**Particulate polar metabolites 20 m below the deep chlorophyll maximum in anticyclonic versus cyclonic eddy centres, North Pacific Subtropical Gyre**

Suspended particles were filtered from 20 m below the deep chlorophyll maximum at the centres of a cyclonic and an anticyclonic eddy in the North Pacific Subtropical Gyre. Cyclonic eddies bring deeper, nutrient-rich water upward and anticyclonic eddies push it down, altering the plankton living near the base of the lit layer. Polar metabolites were quantified by targeted HILIC mass spectrometry in positive mode.

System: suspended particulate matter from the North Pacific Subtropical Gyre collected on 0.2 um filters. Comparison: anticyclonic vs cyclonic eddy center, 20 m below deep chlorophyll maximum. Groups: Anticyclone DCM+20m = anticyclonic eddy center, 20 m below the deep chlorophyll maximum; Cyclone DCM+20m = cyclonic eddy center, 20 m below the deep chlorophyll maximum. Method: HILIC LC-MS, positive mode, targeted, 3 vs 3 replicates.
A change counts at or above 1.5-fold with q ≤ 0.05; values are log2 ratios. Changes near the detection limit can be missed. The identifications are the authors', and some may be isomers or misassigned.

Of 39 compounds compared, 1 was higher and 5 lower in “Anticyclone DCM+20m” than in “Cyclone DCM+20m”.

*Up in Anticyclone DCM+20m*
* CAR 2:0 — +1.4, 3/3 agree

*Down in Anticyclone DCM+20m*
* 2-O-alpha-D-Glucosylglycerol — -3.3, 3/3 agree
* Homarine — -1.7, 3/3 agree
* Dimethylsulfoniopropionate — -1.5, 3/3 agree
* Trigonelline — -1.2, 3/3 agree
* Glycerophosphocholine — -0.9, 3/3 agree

Glucosylglycerol, an osmolyte of marine cyanobacteria, is the most strongly reduced compound in the anticyclone, followed by homarine, DMSP and trigonelline. Acetylcarnitine is the one compound higher in the anticyclone. Only one eddy of each type was sampled.